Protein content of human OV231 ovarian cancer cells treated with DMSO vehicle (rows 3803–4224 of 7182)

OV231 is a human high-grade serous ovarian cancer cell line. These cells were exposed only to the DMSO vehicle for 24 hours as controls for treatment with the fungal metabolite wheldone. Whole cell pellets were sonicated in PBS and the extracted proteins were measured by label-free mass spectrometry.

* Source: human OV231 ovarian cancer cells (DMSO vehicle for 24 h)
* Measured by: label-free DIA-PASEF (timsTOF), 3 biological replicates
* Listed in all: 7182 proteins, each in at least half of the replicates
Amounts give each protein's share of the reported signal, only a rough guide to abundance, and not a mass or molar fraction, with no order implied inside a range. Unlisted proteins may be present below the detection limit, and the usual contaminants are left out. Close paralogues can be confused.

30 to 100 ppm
gene_name,name
ATAD3C,ATPase family AAA domain-containing protein 3C
CDC123,Translation initiation factor eIF2 assembly protein
CIAPIN1,Anamorsin
COG7,Conserved oligomeric Golgi complex subunit 7
COPS5,COP9 signalosome complex subunit 5
EEPD1,Endonuclease/exonuclease/phosphatase family domain-containing protein 1
EGFR,Epidermal growth factor receptor
EIF4H,Eukaryotic translation initiation factor 4H
F8A1,40-kDa huntingtin-associated protein
GEMIN4,Gem-associated protein 4
HMGCL,"Hydroxymethylglutaryl-CoA lyase, mitochondrial"
ICAM1,Intercellular adhesion molecule 1
IFI44,Interferon-induced protein 44
INTS2,Integrator complex subunit 2
LPP,Lipoma-preferred partner
NCBP2,Nuclear cap-binding protein subunit 2
OTULINL,Inactive ubiquitin thioesterase OTULINL
PAPOLA,Poly(A) polymerase alpha
PNPLA4,Patatin-like phospholipase domain-containing protein 4
PPP1R18,Phostensin
RAB8B,Ras-related protein Rab-8B
RTN2,Reticulon-2
RUFY2,RUN and FYVE domain-containing protein 2
SAMD8,Sphingomyelin synthase-related protein 1
SCAF8,SR-related and CTD-associated factor 8
SIN3B,Paired amphipathic helix protein Sin3b
SLK,STE20-like serine/threonine-protein kinase
SMAP1,Stromal membrane-associated protein 1
SMC5,Structural maintenance of chromosomes protein 5
SUV39H2,Histone-lysine N-methyltransferase SUV39H2
SWAP70,Switch-associated protein 70
TAGLN2,Transgelin-2
TRIO,Triple functional domain protein
VKORC1,Vitamin K epoxide reductase complex subunit 1
ZNF593,Zinc finger protein 593

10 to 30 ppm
gene,description
AARSD1,Alanyl-tRNA editing protein Aarsd1
ABCA3,Phospholipid-transporting ATPase ABCA3
ABCC4,ATP-binding cassette sub-family C member 4
ABCF3,ATP-binding cassette sub-family F member 3
ABHD17B,Alpha/beta hydrolase domain-containing protein 17B
ABI2,Abl interactor 2
ACACA,Acetyl-CoA carboxylase 1
ACAD11,Acyl-CoA dehydrogenase family member 11
ACTR8,Actin-related protein 8
ADPRS,ADP-ribosylhydrolase ARH3
ADRM1,Proteasomal ubiquitin receptor ADRM1
AFF4,AF4/FMR2 family member 4
AGFG1,Arf-GAP domain and FG repeat-containing protein 1
AGL,Glycogen debranching enzyme
AGRN,Agrin
AHNAK2,Protein AHNAK2
AKT1,RAC-alpha serine/threonine-protein kinase
ALG10/ALG10B,"Dol-P-Glc:Glc(2)Man(9)GlcNAc(2)-PP-Dol alpha-1,2-glucosyltransferase"
ALG12,"Dol-P-Man:Man(7)GlcNAc(2)-PP-Dol alpha-1,6-mannosyltransferase"
ALKBH7,"Alpha-ketoglutarate-dependent dioxygenase alkB homolog 7, mitochondrial"
ANGEL2,Protein angel homolog 2
ANKRD17,Ankyrin repeat domain-containing protein 17
ANO10,Anoctamin-10
AP1S1,AP-1 complex subunit sigma-1A
ARFGAP2,ADP-ribosylation factor GTPase-activating protein 2
ARFIP1,Arfaptin-1
ARHGEF2,Rho guanine nucleotide exchange factor 2
ARL2,ADP-ribosylation factor-like protein 2
ARPC5,Actin-related protein 2/3 complex subunit 5
ASDURF,ASNSD1 upstream open reading frame protein
ASXL2,Putative Polycomb group protein ASXL2
B3GNT2,"N-acetyllactosaminide beta-1,3-N-acetylglucosaminyltransferase 2"
B4GALT7,"Beta-1,4-galactosyltransferase 7"
BAIAP2,BAR/IMD domain-containing adapter protein 2
BAK1,Bcl-2 homologous antagonist/killer
BRCC3,Lys-63-specific deubiquitinase BRCC36
C19orf53,Leydig cell tumor 10 kDa protein homolog
C2CD2,C2 domain-containing protein 2
CAB39,Calcium-binding protein 39
CARS1,"Cysteine--tRNA ligase, cytoplasmic"
CASP3,Caspase-3
CASP7,Caspase-7
CBS,Cystathionine beta-synthase
CBX4,E3 SUMO-protein ligase CBX4
CBX6,Chromobox protein homolog 6
CCNA2,Cyclin-A2
CD320,CD320 antigen
CD99,CD99 antigen
CDC23,Cell division cycle protein 23 homolog
CDC6,Cell division control protein 6 homolog
CDK13,Cyclin-dependent kinase 13
CDK2,Cyclin-dependent kinase 2
CDK2AP1,Cyclin-dependent kinase 2-associated protein 1
CDK5,Cyclin-dependent kinase 5
CENPC,Centromere protein C
CENPH,Centromere protein H
CEP290,Centrosomal protein of 290 kDa
CEP55,Centrosomal protein of 55 kDa
CEP95,Centrosomal protein of 95 kDa
CETN3,Centrin-3
CGGBP1,CGG triplet repeat-binding protein 1
CHMP4B,Charged multivesicular body protein 4b
CHPF2,Chondroitin sulfate glucuronyltransferase
CHST12,Carbohydrate sulfotransferase 12
CKMT1A,"Creatine kinase U-type, mitochondrial"
CKS2,Cyclin-dependent kinases regulatory subunit 2
CLDND1,Claudin domain-containing protein 1
CLIP1,CAP-Gly domain-containing linker protein 1
CLK3,Dual specificity protein kinase CLK3
CNDP2,Cytosolic non-specific dipeptidase
CNOT3,CCR4-NOT transcription complex subunit 3
COG5,Conserved oligomeric Golgi complex subunit 5
COQ7,"NADPH-dependent 3-demethoxyubiquinone 3-hydroxylase, mitochondrial"
COX19,Cytochrome c oxidase assembly protein COX19
CRELD2,Protein disulfide isomerase CRELD2
CRIP2,Cysteine-rich protein 2
CSTF2T,Cleavage stimulation factor subunit 2 tau variant
CTNNA1,Catenin alpha-1
CYRIB,CYFIP-related Rac1 interactor B
DDX20,Probable ATP-dependent RNA helicase DDX20
DHX34,Probable ATP-dependent RNA helicase DHX34
DHX40,Probable ATP-dependent RNA helicase DHX40
DIS3,Exosome complex exonuclease RRP44
DLG2,Disks large homolog 2
DNAJB6,DnaJ homolog subfamily B member 6
DNMBP,Dynamin-binding protein
DOHH,Deoxyhypusine hydroxylase
DYNC1I2,Cytoplasmic dynein 1 intermediate chain 2
ECD,Protein ecdysoneless homolog
EDC3,Enhancer of mRNA-decapping protein 3
EEFSEC,Selenocysteine-specific elongation factor
EFHD2,EF-hand domain-containing protein D2
EHD1,EH domain-containing protein 1
EIF1AD,Probable RNA-binding protein EIF1AD
EIF2B1,Translation initiation factor eIF2B subunit alpha
EIF4G3,Eukaryotic translation initiation factor 4 gamma 3
ELOA,Elongin-A
EMC10,ER membrane protein complex subunit 10
EPHA2,Ephrin type-A receptor 2
ESRRA,Steroid hormone receptor ERR1
ETNK1,Ethanolamine kinase 1
ETS1,Protein C-ets-1
EXOC1,Exocyst complex component 1
EXOC7,Exocyst complex component 7
EXOSC8,Exosome complex component RRP43
FAM3A,Protein FAM3A
FBXO3,F-box only protein 3
FERMT2,Fermitin family homolog 2
FKBP1A,Peptidyl-prolyl cis-trans isomerase FKBP1A
FLYWCH2,FLYWCH family member 2
FMC1,Protein FMC1 homolog
FN1,Fibronectin
FOXRED1,FAD-dependent oxidoreductase domain-containing protein 1
FRRS1,Ferric-chelate reductase 1
GABARAPL1,Gamma-aminobutyric acid receptor-associated protein-like 1
GALNS,N-acetylgalactosamine-6-sulfatase
GALNT6,Polypeptide N-acetylgalactosaminyltransferase 6
GBE1,"1,4-alpha-glucan-branching enzyme"
GIPC1,PDZ domain-containing protein GIPC1
GNAI1,Guanine nucleotide-binding protein G(i) subunit alpha-1
GNG10,Guanine nucleotide-binding protein G(I)/G(S)/G(O) subunit gamma-10
GNG5,Guanine nucleotide-binding protein G(I)/G(S)/G(O) subunit gamma-5
GNL1,Guanine nucleotide-binding protein-like 1
GPATCH1,G patch domain-containing protein 1
GPN1,GPN-loop GTPase 1
GPR180,Integral membrane protein GPR180
GRIPAP1,GRIP1-associated protein 1
GRN,Progranulin
GSPT2,Eukaryotic peptide chain release factor GTP-binding subunit ERF3B
GTF2H4,General transcription factor IIH subunit 4
GTF3C5,General transcription factor 3C polypeptide 5
GTPBP8,GTP-binding protein 8
HDAC4,Histone deacetylase 4
HGH1,Protein HGH1 homolog
HGS,Hepatocyte growth factor-regulated tyrosine kinase substrate
HLTF,Helicase-like transcription factor
HOXC10,Homeobox protein Hox-C10
HPF1,Histone PARylation factor 1
HPSE,Heparanase
HSPA6,Heat shock 70 kDa protein 6
HYPK,Huntingtin-interacting protein K
IFT27,Intraflagellar transport protein 27 homolog
IL6ST,Interleukin-6 receptor subunit beta
ILK,Scaffold protein ILK
IMPDH1,Inosine-5'-monophosphate dehydrogenase 1
ING4,Inhibitor of growth protein 4
INTS10,Integrator complex subunit 10
INTS11,Integrator complex subunit 11
INTS13,Integrator complex subunit 13
INTS4,Integrator complex subunit 4
INTS7,Integrator complex subunit 7
IQSEC1,IQ motif and SEC7 domain-containing protein 1
IRF2BP1,Interferon regulatory factor 2-binding protein 1
ITM2B,Integral membrane protein 2B
ITPR2,"Inositol 1,4,5-trisphosphate-gated calcium channel ITPR2"
IVNS1ABP,Influenza virus NS1A-binding protein
JUNB,Transcription factor JunB
KAT6B,Histone acetyltransferase KAT6B
KAT8,Histone acetyltransferase KAT8
KIAA0319L,Dyslexia-associated protein KIAA0319-like protein
KIF1B,Kinesin-like protein KIF1B
KIF2C,Kinesin-like protein KIF2C
KNOP1,Lysine-rich nucleolar protein 1
LARP7,La-related protein 7
LENG8,Leukocyte receptor cluster member 8
LETMD1,LETM1 domain-containing protein 1
LHFPL2,LHFPL tetraspan subfamily member 2 protein
LIMD1,LIM domain-containing protein 1
LOX,Protein-lysine 6-oxidase
LRP10,Low-density lipoprotein receptor-related protein 10
LSM14A,Protein LSM14 homolog A
LSM14B,Protein LSM14 homolog B
LSM7,U6 snRNA-associated Sm-like protein LSm7
MAN2B2,Epididymis-specific alpha-mannosidase
MANEA,"Glycoprotein endo-alpha-1,2-mannosidase"
MBD1,Methyl-CpG-binding domain protein 1
MBD3,Methyl-CpG-binding domain protein 3
MBOAT1,Membrane-bound glycerophospholipid O-acyltransferase 1
MCM3AP,Germinal-center associated nuclear protein
MCRS1,Microspherule protein 1
MED17,Mediator of RNA polymerase II transcription subunit 17
MED4,Mediator of RNA polymerase II transcription subunit 4
METTL1,tRNA (guanine-N(7)-)-methyltransferase
MMS19,MMS19 nucleotide excision repair protein homolog
MPDZ,Multiple PDZ domain protein
MPP7,MAGUK p55 subfamily member 7
MPRIP,Myosin phosphatase Rho-interacting protein
MRPL33,Large ribosomal subunit protein bL33m
MT-ND2,NADH-ubiquinone oxidoreductase chain 2
MYH14,Myosin-14
MYL3,Myosin light chain 3
MYO19,Unconventional myosin-XIX
NAGA,Alpha-N-acetylgalactosaminidase
NAGLU,Alpha-N-acetylglucosaminidase
NCAPG2,Condensin-2 complex subunit G2
NCOA4,Nuclear receptor coactivator 4
NELFA,Negative elongation factor A
NELFB,Negative elongation factor B
NF2,Merlin
NFIA,Nuclear factor 1 A-type
NFYA,Nuclear transcription factor Y subunit alpha
NIPA1,Magnesium transporter NIPA1
NLRX1,NLR family member X1
NMNAT1,Nicotinamide/nicotinic acid mononucleotide adenylyltransferase 1
NOTCH2,Neurogenic locus notch homolog protein 2
NQO2,Ribosyldihydronicotinamide dehydrogenase [quinone]
NSRP1,Nuclear speckle splicing regulatory protein 1
NT5C,"5'(3')-deoxyribonucleotidase, cytosolic type"
NT5C2,Cytosolic purine 5'-nucleotidase
NT5DC3,5'-nucleotidase domain-containing protein 3
NUBP2,Cytosolic Fe-S cluster assembly factor NUBP2
NUDT16,U8 snoRNA-decapping enzyme
NUS1,Dehydrodolichyl diphosphate synthase complex subunit NUS1
NYAP2,Neuronal tyrosine-phosphorylated phosphoinositide-3-kinase adapter 2
OSBPL9,Oxysterol-binding protein-related protein 9
OSTF1,Osteoclast-stimulating factor 1
OTULIN,Ubiquitin thioesterase otulin
OVCA2,Esterase OVCA2
PALLD,Palladin
PARP14,Protein mono-ADP-ribosyltransferase PARP14
PARP16,Protein mono-ADP-ribosyltransferase PARP16
PARP4,Protein mono-ADP-ribosyltransferase PARP4
PAX9,Paired box protein Pax-9
PBK,Lymphokine-activated killer T-cell-originated protein kinase
PCCA,"Propionyl-CoA carboxylase alpha chain, mitochondrial"
PDCD2,Programmed cell death protein 2
PDCD4,Programmed cell death protein 4
PDCL3,Phosducin-like protein 3
PDSS1,All trans-polyprenyl-diphosphate synthase PDSS1
PEX13,Peroxisomal membrane protein PEX13
PEX19,Peroxisomal biogenesis factor 19
PGAP4,GPI-N-acetylgalactosamine transferase PGAP4
PHAX,Phosphorylated adapter RNA export protein
PHF23,PHD finger protein 23
PHRF1,PHD and RING finger domain-containing protein 1
PLCB3,"1-phosphatidylinositol 4,5-bisphosphate phosphodiesterase beta-3"
PLCH1,"1-phosphatidylinositol 4,5-bisphosphate phosphodiesterase eta-1"
PML,Protein PML
PNKP,Bifunctional polynucleotide phosphatase/kinase
POLD1,DNA polymerase delta catalytic subunit
POLE,DNA polymerase epsilon catalytic subunit A
POLG,DNA polymerase subunit gamma-1
POLR3C,DNA-directed RNA polymerase III subunit RPC3
POMGNT1,"Protein O-linked-mannose beta-1,2-N-acetylglucosaminyltransferase 1"
POP7,Ribonuclease P protein subunit p20
PPCS,Phosphopantothenate--cysteine ligase
PPIL2,RING-type E3 ubiquitin-protein ligase PPIL2
PPP1R7,Protein phosphatase 1 regulatory subunit 7
PPP6R3,Serine/threonine-protein phosphatase 6 regulatory subunit 3
PPT2,Lysosomal thioesterase PPT2
PREP,Prolyl endopeptidase
PSMB7,Proteasome subunit beta type-7
PTCD1,"Pentatricopeptide repeat-containing protein 1, mitochondrial"
PTDSS2,Phosphatidylserine synthase 2
PTEN,"Phosphatidylinositol 3,4,5-trisphosphate 3-phosphatase and dual-specificity protein phosphatase PTEN"
PTGR3,Prostaglandin reductase 3
PTP4A1,Protein tyrosine phosphatase type IVA 1
PTPMT1,Phosphatidylglycerophosphatase and protein-tyrosine phosphatase 1
PTPRS,Receptor-type tyrosine-protein phosphatase S
RAB12,Ras-related protein Rab-12
RAB29,Ras-related protein Rab-7L1
RAC3,Ras-related C3 botulinum toxin substrate 3
RAI14,Ankycorbin
RANBP6,Ran-binding protein 6
RBBP9,Serine hydrolase RBBP9
RBM47,RNA-binding protein 47
RBM4B,RNA-binding protein 4B
REEP3,Receptor expression-enhancing protein 3
REEP6,Receptor expression-enhancing protein 6
RFC2,Replication factor C subunit 2
RGS10,Regulator of G-protein signaling 10
RIOK2,Serine/threonine-protein kinase RIO2
RIPK1,Receptor-interacting serine/threonine-protein kinase 1
RNF20,E3 ubiquitin-protein ligase BRE1A
RNF40,E3 ubiquitin-protein ligase BRE1B
RPIA,Ribose-5-phosphate isomerase
RPS19BP1,Active regulator of SIRT1
RPTOR,Regulatory-associated protein of mTOR
RREB1,Ras-responsive element-binding protein 1
RRM2,Ribonucleoside-diphosphate reductase subunit M2
RTCA,RNA 3'-terminal phosphate cyclase
RUFY1,RUN and FYVE domain-containing protein 1
SAMD1,Sterile alpha motif domain-containing protein 1
SCAP,Sterol regulatory element-binding protein cleavage-activating protein
SCRN1,Secernin-1
SDHAF2,"Succinate dehydrogenase assembly factor 2, mitochondrial"
SEC31A,Protein transport protein Sec31A
SELENOT,Thioredoxin reductase-like selenoprotein T
SERPINB7,Serpin B7
SH3GLB2,Endophilin-B2
SHPK,Sedoheptulokinase
SIPA1L1,Signal-induced proliferation-associated 1-like protein 1
SIRT6,NAD-dependent protein deacylase sirtuin-6
SLBP,Histone RNA hairpin-binding protein
SLC12A9,Solute carrier family 12 member 9
SLC17A5,Sialin
SLC20A1,Sodium-dependent phosphate transporter 1
SLC25A39,Mitochondrial glutathione transporter SLC25A39
SLC35F6,Solute carrier family 35 member F6
SLC39A6,Zinc transporter ZIP6
SLC4A1AP,Kanadaptin
SMN1,Survival motor neuron protein
SNX12,Sorting nexin-12
SNX17,Sorting nexin-17
SNX25,Sorting nexin-25
SORBS3,Vinexin
SP100,Nuclear autoantigen Sp-100
SPAG1,Sperm-associated antigen 1
SPAG5,Sperm-associated antigen 5
SPAG7,Sperm-associated antigen 7
SPATA20,Spermatogenesis-associated protein 20
SPC24,Kinetochore protein Spc24
SRP19,Signal recognition particle 19 kDa protein
ST3GAL1,"CMP-N-acetylneuraminate-beta-galactosamide-alpha-2,3-sialyltransferase 1"
STAT6,Signal transducer and activator of transcription 6
STEAP1,STEAP1 protein
STEAP4,Metalloreductase STEAP4
STX8,Syntaxin-8
SYNGR2,Synaptogyrin-2
TAF10,Transcription initiation factor TFIID subunit 10
TAF4,Transcription initiation factor TFIID subunit 4
TAOK1,Serine/threonine-protein kinase TAO1
TAP1,Antigen peptide transporter 1
TAPT1,Transmembrane anterior posterior transformation protein 1 homolog
TARBP2,RISC-loading complex subunit TARBP2
TAX1BP3,Tax1-binding protein 3
TBCD,Tubulin-specific chaperone D
TBP,TATA-box-binding protein
TERF2,Telomeric repeat-binding factor 2
TERF2IP,Telomeric repeat-binding factor 2-interacting protein 1
TGIF1,Homeobox protein TGIF1
TIMM22,Mitochondrial import inner membrane translocase subunit Tim22
TLCD4,TLC domain-containing protein 4
TMC4,Voltage-gated chloride channel TMC4
TMEM126B,"Complex I assembly factor TMEM126B, mitochondrial"
TMEM161B,Transmembrane protein 161B
TMEM222,Transmembrane protein 222
TMEM30B,Cell cycle control protein 50B
TMPPE,Transmembrane protein with metallophosphoesterase domain
TMX4,Thioredoxin-related transmembrane protein 4
TNKS1BP1,182 kDa tankyrase-1-binding protein
TNS3,Tensin-3
TOM1L2,TOM1-like protein 2
TRAPPC3,Trafficking protein particle complex subunit 3
TRIP13,Pachytene checkpoint protein 2 homolog
TRMT2B,tRNA (uracil-5-)-methyltransferase homolog B
TRMT6,tRNA (adenine(58)-N(1))-methyltransferase non-catalytic subunit TRM6
TSEN34,tRNA-splicing endonuclease subunit Sen34
TSNAX,Translin-associated protein X
TXLNG,Gamma-taxilin
UBA3,NEDD8-activating enzyme E1 catalytic subunit
UBA5,Ubiquitin-like modifier-activating enzyme 5
UBE2G1,Ubiquitin-conjugating enzyme E2 G1
UBE2S,Ubiquitin-conjugating enzyme E2 S
UBE4B,Ubiquitin conjugation factor E4 B
UBR3,E3 ubiquitin-protein ligase UBR3
UBXN6,UBX domain-containing protein 6
UGDH,UDP-glucose 6-dehydrogenase
UGT8,2-hydroxyacylsphingosine 1-beta-galactosyltransferase
UNC93B1,Protein unc-93 homolog B1
UQCC1,Ubiquinol-cytochrome c reductase complex assembly factor 1
USP12,Ubiquitin carboxyl-terminal hydrolase 12
USP24,Ubiquitin carboxyl-terminal hydrolase 24
USP3,Ubiquitin carboxyl-terminal hydrolase 3
VPS41,Vacuolar protein sorting-associated protein 41 homolog
VRK3,Serine/threonine-protein kinase VRK3
WASHC5,WASH complex subunit 5
WBP4,WW domain-binding protein 4
WDR64,WD repeat-containing protein 64
WDR89,WD repeat-containing protein 89
WWTR1,WW domain-containing transcription regulator protein 1
XPO7,Exportin-7
XPOT,Exportin-T
XYLT2,Xylosyltransferase 2
YJU2,Splicing factor YJU2
ZC3H7A,Zinc finger CCCH domain-containing protein 7A
ZC3HAV1L,Zinc finger CCCH-type antiviral protein 1-like
ZFP36L2,mRNA decay activator protein ZFP36L2
ZFP91,E3 ubiquitin-protein ligase ZFP91
ZFX,Zinc finger X-chromosomal protein
ZNF146,Zinc finger protein OZF
ZNF250,Zinc finger protein 250
ZNF516,Zinc finger protein 516
ZNF574,Zinc finger protein 574
ZNF581,Zinc finger protein 581
ZNF770,Zinc finger protein 770
ZRANB2,Zinc finger Ran-binding domain-containing protein 2